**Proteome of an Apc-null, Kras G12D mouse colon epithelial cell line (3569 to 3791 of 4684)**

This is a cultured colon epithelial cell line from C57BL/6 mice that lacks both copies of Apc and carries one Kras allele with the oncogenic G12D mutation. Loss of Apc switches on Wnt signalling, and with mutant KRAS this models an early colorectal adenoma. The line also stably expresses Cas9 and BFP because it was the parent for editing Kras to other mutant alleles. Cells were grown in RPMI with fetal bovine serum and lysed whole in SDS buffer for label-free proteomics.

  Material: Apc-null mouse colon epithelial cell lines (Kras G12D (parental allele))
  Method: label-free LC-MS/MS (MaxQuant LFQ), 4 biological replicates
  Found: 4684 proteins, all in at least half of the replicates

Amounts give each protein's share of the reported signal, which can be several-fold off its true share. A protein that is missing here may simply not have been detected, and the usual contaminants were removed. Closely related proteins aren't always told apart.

Fibp (Acidic fibroblast growth factor intracellular-binding protein): 9.6 ppm; Taf6l (TAF6-like RNA polymerase II p300/CBP-associated factor-associated factor 65 kDa subunit 6L): 9.6 ppm; Dmap1 (DNA methyltransferase 1-associated protein 1): 9.6 ppm, found in 3 of 4; Med10 (Mediator of RNA polymerase II transcription subunit 10): 9.6 ppm; Mindy3 (Ubiquitin carboxyl-terminal hydrolase MINDY-3): 9.6 ppm; Itsn1 (Intersectin-1): 9.6 ppm; Syf2 (Pre-mRNA-splicing factor SYF2): 9.6 ppm; Ahr (Aryl hydrocarbon receptor): 9.6 ppm; Pc (Pyruvate carboxylase, mitochondrial): 9.6 ppm; Eya3 (Protein phosphatase EYA3): 9.6 ppm; S100a16 (Protein S100-A16): 9.5 ppm; Lrrc41 (Leucine-rich repeat-containing protein 41): 9.5 ppm; Ssbp3/Ssbp2 (Single-stranded DNA-binding protein 3): 9.5 ppm; Dpm3 (Dolichol-phosphate mannosyltransferase subunit 3): 9.5 ppm; Mrpl1 (Large ribosomal subunit protein uL1m): 9.5 ppm; Rybp (RING1 and YY1-binding protein): 9.5 ppm; Plcg1 (1-phosphatidylinositol 4,5-bisphosphate phosphodiesterase gamma-1): 9.5 ppm; Ggh (Gamma-glutamyl hydrolase): 9.5 ppm; Uri1 (Unconventional prefoldin RPB5 interactor): 9.5 ppm; Myo10 (Unconventional myosin-X): 9.5 ppm; Rnf214 (RING finger protein 214): 9.5 ppm; Stat5b/Stat5a (Signal transducer and activator of transcription 5B): 9.5 ppm; Maea (E3 ubiquitin-protein transferase MAEA): 9.5 ppm.
Pdlim2 (PDZ and LIM domain protein 2): 9.4 ppm; Asb6 (Ankyrin repeat and SOCS box protein 6): 9.4 ppm; Aen (Apoptosis-enhancing nuclease): 9.4 ppm; Cdkal1 (Threonylcarbamoyladenosine tRNA methylthiotransferase): 9.4 ppm, found in 3 of 4; Kdm5c (Lysine-specific demethylase 5C): 9.4 ppm; Mlf2 (Myeloid leukemia factor 2): 9.4 ppm; Ptrh1 (Probable peptidyl-tRNA hydrolase): 9.4 ppm; Arrdc1 (Arrestin domain-containing protein 1): 9.3 ppm; Higd1a (HIG1 domain family member 1A, mitochondrial): 9.3 ppm; Lrrc20 (Leucine-rich repeat-containing protein 20): 9.3 ppm; Ube4a (Ubiquitin conjugation factor E4 A): 9.3 ppm; Bub1 (Mitotic checkpoint serine/threonine-protein kinase BUB1): 9.3 ppm; Uhrf2 (E3 ubiquitin-protein ligase UHRF2): 9.3 ppm; Mzt2 (Mitotic-spindle organizing protein 2): 9.3 ppm; Ypel5 (Protein yippee-like 5): 9.3 ppm; Osgep (tRNA N6-adenosine threonylcarbamoyltransferase): 9.3 ppm; Mrpl54 (Large ribosomal subunit protein mL54): 9.3 ppm; Taf6 (Transcription initiation factor TFIID subunit 6): 9.3 ppm; Exoc6b (Exocyst complex component 6B): 9.2 ppm; Elp3 (Elongator complex protein 3): 9.2 ppm; Ptpn21 (Tyrosine-protein phosphatase non-receptor type 21): 9.2 ppm; Ep400 (E1A-binding protein p400): 9.2 ppm; Lsm7 (U6 snRNA-associated Sm-like protein LSm7): 9.2 ppm.
Magt1 (Dolichyl-diphosphooligosaccharide--protein glycosyltransferase subunit MAGT1): 9.2 ppm, found in 3 of 4; Sh2d4a (SH2 domain-containing protein 4A): 9.2 ppm; Akr1e2 (1,5-anhydro-D-fructose reductase): 9.1 ppm; Arhgap35 (Rho GTPase-activating protein 35): 9.1 ppm; Pank3 (Pantothenate kinase 3): 9.1 ppm; Bag1 (BAG family molecular chaperone regulator 1): 9.1 ppm; S100a4 (Protein S100-A4): 9.1 ppm; Ppp2cb (Serine/threonine-protein phosphatase 2A catalytic subunit beta isoform): 9.1 ppm; Tsr2 (Pre-rRNA-processing protein TSR2 homolog): 9.1 ppm; Champ1 (Chromosome alignment-maintaining phosphoprotein 1): 9.1 ppm; Micu2 (Calcium uptake protein 2, mitochondrial): 9.1 ppm; Cetn2 (Centrin-2): 9.1 ppm; Tmem263 (Transmembrane protein 263): 9 ppm; Usp38 (Ubiquitin carboxyl-terminal hydrolase 38): 9 ppm; Xrcc5 (X-ray repair cross-complementing protein 5): 9 ppm; Nr3c1 (Glucocorticoid receptor): 9 ppm; Lonp2 (Lon protease homolog 2, peroxisomal): 9 ppm; Bad (Bcl2-associated agonist of cell death): 9 ppm; Paip1 (Polyadenylate-binding protein-interacting protein 1): 9 ppm; Lmbrd2 (G-protein coupled receptor-associated protein LMBRD2): 9 ppm; Prkrip1 (PRKR-interacting protein 1): 9 ppm; Pum1 (Pumilio homolog 1): 8.9 ppm; Gins3 (DNA replication complex GINS protein PSF3): 8.9 ppm.
Man1a2 (Mannosyl-oligosaccharide 1,2-alpha-mannosidase IB): 8.9 ppm; Vps35l (VPS35 endosomal protein-sorting factor-like): 8.9 ppm; Rbbp6 (E3 ubiquitin-protein ligase RBBP6): 8.9 ppm; Tubgcp2 (Gamma-tubulin complex component 2): 8.9 ppm; Gstz1 (Maleylacetoacetate isomerase): 8.9 ppm; Zfp36l2 (mRNA decay activator protein ZFP36L2): 8.9 ppm; Mrpl9 (Large ribosomal subunit protein bL9m): 8.9 ppm; Ndufc2 (NADH dehydrogenase [ubiquinone] 1 subunit C2): 8.9 ppm; Tti1 (TELO2-interacting protein 1 homolog): 8.8 ppm; Sphk2 (Sphingosine kinase 2): 8.8 ppm; Setd7 (Histone-lysine N-methyltransferase SETD7): 8.8 ppm; Men1 (Menin): 8.8 ppm; Gins2 (DNA replication complex GINS protein PSF2): 8.8 ppm; Taf5l (TAF5-like RNA polymerase II p300/CBP-associated factor-associated factor 65 kDa subunit 5L): 8.8 ppm; Naa35 (N-alpha-acetyltransferase 35, NatC auxiliary subunit): 8.8 ppm; Tma7 (Translation machinery-associated protein 7): 8.8 ppm, found in 3 of 4; Epb41l1 (Band 4.1-like protein 1): 8.8 ppm; Bnip1 (Vesicle transport protein SEC20): 8.8 ppm; Trpc4ap (Short transient receptor potential channel 4-associated protein): 8.8 ppm; Gle1 (mRNA export factor GLE1): 8.7 ppm; Commd5 (COMM domain-containing protein 5): 8.7 ppm; Igfbp3 (Insulin-like growth factor-binding protein 3): 8.7 ppm, found in 3 of 4; Pir (Pirin): 8.7 ppm.
Aplp2 (Amyloid beta precursor like protein 2): 8.7 ppm; Tomm20 (Mitochondrial import receptor subunit TOM20 homolog): 8.7 ppm; Mtcl1 (Microtubule cross-linking factor 1): 8.7 ppm; Chmp4c (Charged multivesicular body protein 4c): 8.7 ppm; Spout1 (28S rRNA (uridine-N(3))-methyltransferase): 8.7 ppm; Vps37c (Vacuolar protein sorting-associated protein 37C): 8.7 ppm; Cirbp (Cold-inducible RNA-binding protein): 8.6 ppm; Nfkbia (NF-kappa-B inhibitor alpha): 8.6 ppm; Pnpla2 (Patatin-like phospholipase domain-containing protein 2): 8.6 ppm; Wipi1 (WD repeat domain phosphoinositide-interacting protein 1): 8.6 ppm; Med12 (Mediator of RNA polymerase II transcription subunit 12): 8.6 ppm; Slc38a10 (Solute carrier family 38 member 10): 8.6 ppm; Nfs1 (Cysteine desulfurase): 8.6 ppm; Kdm3b (Lysine-specific demethylase 3B): 8.6 ppm; Uqcc2 (Ubiquinol-cytochrome c reductase complex assembly factor 2): 8.6 ppm; Tbc1d17 (TBC1 domain family member 17): 8.6 ppm, found in 3 of 4; Trim65 (E3 ubiquitin-protein ligase TRIM65): 8.6 ppm, found in 3 of 4; Anxa8 (Annexin A8): 8.6 ppm; Cdk13 (Cyclin-dependent kinase 13): 8.6 ppm; Mapkapk2 (MAP kinase-activated protein kinase 2): 8.5 ppm; Ralgapb (Ral GTPase-activating protein subunit beta): 8.5 ppm, found in 3 of 4; Mars2 (Methionine--tRNA ligase, mitochondrial): 8.5 ppm; Gtf2h4 (General transcription factor IIH subunit 4): 8.5 ppm.
Cdc42ep5 (Cdc42 effector protein 5): 8.5 ppm; Cfap36 (Cilia- and flagella-associated protein 36): 8.5 ppm; Ntan1 (Protein N-terminal asparagine amidohydrolase): 8.5 ppm; Nudt16l1 (Tudor-interacting repair regulator protein): 8.5 ppm; Fanci (Fanconi anemia group I protein homolog): 8.4 ppm; Retreg1 (Reticulophagy regulator 1): 8.4 ppm; Daam1 (Disheveled-associated activator of morphogenesis 1): 8.4 ppm; Mtnd5 (NADH-ubiquinone oxidoreductase chain 5): 8.4 ppm, found in 3 of 4; Tnfaip8 (Tumor necrosis factor alpha-induced protein 8): 8.4 ppm; Rngtt (mRNA-capping enzyme): 8.3 ppm, found in 3 of 4; Ptpn9 (Tyrosine-protein phosphatase non-receptor type 9): 8.3 ppm; Pon2 (Serum paraoxonase/arylesterase 2): 8.3 ppm; Rassf7 (Ras association domain-containing protein 7): 8.3 ppm; Nagk (N-acetyl-D-glucosamine kinase): 8.3 ppm; Dapk3 (Death-associated protein kinase 3): 8.3 ppm; Psmg2 (Proteasome assembly chaperone 2): 8.3 ppm; Wiz (Protein Wiz): 8.3 ppm; Sh3rf1 (E3 ubiquitin-protein ligase SH3RF1): 8.3 ppm; Cstf2t (Cleavage stimulation factor subunit 2 tau variant): 8.3 ppm, found in 3 of 4; Fdx1 (Adrenodoxin, mitochondrial): 8.3 ppm; Sumo2 (Small ubiquitin-related modifier 2): 8.3 ppm; Gsta4 (Glutathione S-transferase A4): 8.3 ppm; Cog8 (Conserved oligomeric Golgi complex subunit 8): 8.2 ppm.
Egfr (Epidermal growth factor receptor): 8.2 ppm; Slc44a2 (Choline transporter-like protein 2): 8.2 ppm; Arhgap10 (Rho GTPase-activating protein 10): 8.2 ppm; Apmap (Adipocyte plasma membrane-associated protein): 8.2 ppm; Foxk1 (Forkhead box protein K1): 8.2 ppm; Foxa1 (Hepatocyte nuclear factor 3-alpha): 8.2 ppm; Cox7a2l (Cytochrome c oxidase subunit 7A2-like, mitochondrial): 8.2 ppm; Taf9/Taf9b (Transcription initiation factor TFIID subunit 9): 8.2 ppm; Ddx55 (ATP-dependent RNA helicase DDX55): 8.2 ppm; Hdac3 (Histone deacetylase 3): 8.2 ppm; Ptprj (Receptor-type tyrosine-protein phosphatase eta): 8.2 ppm; Chchd6 (MICOS complex subunit Mic25): 8.2 ppm, found in 3 of 4; Fam136a (Protein FAM136A): 8.2 ppm, found in 3 of 4; Med30 (Mediator of RNA polymerase II transcription subunit 30): 8.1 ppm; Ankrd13a (Ankyrin repeat domain-containing protein 13A): 8.1 ppm; Hars2 (Histidine--tRNA ligase, mitochondrial): 8.1 ppm; Stard13 (StAR-related lipid transfer protein 13): 8.1 ppm; Malsu1 (Mitochondrial assembly of ribosomal large subunit protein 1): 8.1 ppm; Diaph3 (Protein diaphanous homolog 3): 8.1 ppm; Gtf3c2 (General transcription factor 3C polypeptide 2): 8.1 ppm; Phlda2 (Pleckstrin homology-like domain family A member 2): 8.1 ppm; Chek2 (Serine/threonine-protein kinase Chk2): 8.1 ppm; Plod1 (Procollagen-lysine,2-oxoglutarate 5-dioxygenase 1): 8.1 ppm, found in 3 of 4.
Txnl4a (Thioredoxin-like protein 4A): 8.1 ppm; Polb (DNA polymerase beta): 8.1 ppm; Clstn1 (Calsyntenin-1): 8.1 ppm; L2hgdh (L-2-hydroxyglutarate dehydrogenase, mitochondrial): 8 ppm, found in 3 of 4; Rpp14 (Ribonuclease P protein subunit p14): 8 ppm; Ammecr1 (Nuclear protein AMMECR1): 8 ppm; Slc7a6 (Y+L amino acid transporter 2): 8 ppm; Zc2hc1a (Zinc finger C2HC domain-containing protein 1A): 8 ppm, found in 3 of 4; Pde6d (Retinal rod rhodopsin-sensitive cGMP 3',5'-cyclic phosphodiesterase subunit delta): 8 ppm, found in 3 of 4; Nbr1 (Next to BRCA1 gene 1 protein): 8 ppm, found in 3 of 4; Gemin6 (Gem-associated protein 6): 8 ppm, found in 3 of 4; Sh3bp2 (SH3 domain-binding protein 2): 8 ppm; Nsl1 (Kinetochore-associated protein NSL1 homolog): 8 ppm; Chmp2a (Charged multivesicular body protein 2a): 8 ppm, found in 2 of 4; Commd10 (COMM domain-containing protein 10): 8 ppm, found in 3 of 4; Fv1 (Friend virus susceptibility protein 1): 8 ppm; Nit1 (Deaminated glutathione amidase): 7.9 ppm; Cmtr2 (Cap-specific mRNA (nucleoside-2'-O-)-methyltransferase 2): 7.9 ppm; Elp5 (Elongator complex protein 5): 7.9 ppm; Ints9 (Integrator complex subunit 9): 7.9 ppm; Noct (Nocturnin): 7.9 ppm; Lancl2 (LanC-like protein 2): 7.9 ppm; Cisd3 (CDGSH iron-sulfur domain-containing protein 3, mitochondrial): 7.9 ppm.
Ecd (Protein ecdysoneless homolog): 7.9 ppm; Zcchc4 (rRNA N(6)-adenosine-methyltransferase ZCCHC4): 7.9 ppm; Ube2r2 (Ubiquitin-conjugating enzyme E2 R2): 7.9 ppm; Itprip (Inositol 1,4,5-trisphosphate receptor-interacting protein): 7.9 ppm; Lgals9 (Galectin-9): 7.9 ppm; Commd7 (COMM domain-containing protein 7): 7.9 ppm; Slc25a15 (Mitochondrial ornithine transporter 1): 7.9 ppm; Utp25 (U3 small nucleolar RNA-associated protein 25 homolog): 7.9 ppm; Mrrf (Ribosome-recycling factor, mitochondrial): 7.8 ppm; Tbc1d25 (TBC1 domain family member 25): 7.8 ppm; Cdca3 (Cell division cycle-associated protein 3): 7.8 ppm; Avpi1 (Arginine vasopressin-induced protein 1): 7.8 ppm; Mrtfa (Myocardin-related transcription factor A): 7.8 ppm; Prkag2 (5'-AMP-activated protein kinase subunit gamma-2): 7.8 ppm; Arl6 (ADP-ribosylation factor-like protein 6): 7.8 ppm; Tcf20 (Transcription factor 20): 7.8 ppm; Acsl1 (Long-chain-fatty-acid--CoA ligase 1): 7.8 ppm; E2f4 (Transcription factor E2F4): 7.8 ppm; Sik3 (Serine/threonine-protein kinase SIK3): 7.7 ppm; Mtif2 (Translation initiation factor IF-2, mitochondrial): 7.7 ppm; Arid1b (AT-rich interactive domain-containing protein 1B): 7.7 ppm; Rint1 (RAD50-interacting protein 1): 7.7 ppm; Smyd2 (N-lysine methyltransferase SMYD2): 7.7 ppm.
Gpatch4 (G patch domain-containing protein 4): 7.7 ppm; Hikeshi (Protein Hikeshi): 7.7 ppm, found in 3 of 4; Tbcel (Tubulin-specific chaperone cofactor E-like protein): 7.6 ppm; Rsrc2 (Arginine/serine-rich coiled-coil protein 2): 7.6 ppm; Lrrc57 (Leucine-rich repeat-containing protein 57): 7.6 ppm; Gba1 (Lysosomal acid glucosylceramidase): 7.6 ppm; Ndufs5 (NADH dehydrogenase [ubiquinone] iron-sulfur protein 5): 7.6 ppm; Camk1 (Calcium/calmodulin-dependent protein kinase type 1): 7.6 ppm; Trappc12 (Trafficking protein particle complex subunit 12): 7.6 ppm, found in 3 of 4; Dvl1 (Segment polarity protein dishevelled homolog DVL-1): 7.6 ppm; Telo2 (Telomere length regulation protein TEL2 homolog): 7.6 ppm; Eef2k (Eukaryotic elongation factor 2 kinase): 7.6 ppm; Bag5 (BAG family molecular chaperone regulator 5): 7.6 ppm; Tdrd7 (Tudor domain-containing protein 7): 7.6 ppm; Rab5b (Ras-related protein Rab-5B): 7.6 ppm; Atg16l1 (Autophagy-related protein 16-1): 7.5 ppm, found in 3 of 4.